## Cellular retinoic acid binding protein 1 (CRABP1), Felis catus

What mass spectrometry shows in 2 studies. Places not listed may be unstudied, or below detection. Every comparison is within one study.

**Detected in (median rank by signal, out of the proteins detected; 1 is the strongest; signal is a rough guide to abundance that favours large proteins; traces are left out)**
• connective tissue  no. 650 of 1800 (1 study)
• renal cortex  no. 1300 of 2600 (1 study)
• renal medulla  no. 1400 of 2400 (1 study)